## Saccharomyces cerevisiae Transcriptional activator ARO80 (ARO80)

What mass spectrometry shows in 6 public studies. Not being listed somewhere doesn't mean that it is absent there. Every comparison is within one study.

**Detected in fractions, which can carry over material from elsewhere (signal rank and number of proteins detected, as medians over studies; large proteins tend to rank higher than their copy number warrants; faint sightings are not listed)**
  cultured cells, chromatin [#1100 of 4600 (1 study)]

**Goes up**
  Saccharomyces cerevisiae chemostat cultures at dilution rate 0.2 per hour; nitrogen limitation (C/N 30) vs carbon limitation: 1.7-fold (n=2)
  Saccharomyces cerevisiae chemostat cultures at dilution rate 0.2 per hour; nitrogen limitation (C/N 50) vs carbon limitation: 2.2-fold (n=2)
  clarified lysate of Saccharomyces cerevisiae BY4742 cells from log-phase culture; desiccated and rehydrated soluble fraction vs total lysate: 2.3-fold (n=3)

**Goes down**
  chromatin fraction of alpha-factor G1-arrested Saccharomyces cerevisiae cells; Zeocin vs untreated, in wild-type cells: 2.3-fold (n=3)

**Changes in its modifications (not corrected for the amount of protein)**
  S156 phosphorylation (Q04052): Saccharomyces cerevisiae cells grown in synthetic dextrose complete medium; rapamycin for 1 h vs untreated, in npr1 deletion cells: 3.3-fold higher (n=3)
  S156 phosphorylation (Q04052): Saccharomyces cerevisiae wild-type cells grown in synthetic dextrose complete medium; nitrogen starvation vs exponential growth, wild type: 2.5-fold higher (n=6)
  T157 phosphorylation (Q04052): Saccharomyces cerevisiae wild-type cells grown in synthetic dextrose complete medium; nitrogen starvation vs exponential growth, wild type: 2.4-fold higher (n=6)
  T796 phosphorylation (Q04052): Saccharomyces cerevisiae wild-type cells grown in synthetic dextrose complete medium; nitrogen starvation vs exponential growth, wild type: 4.7-fold lower (n=6)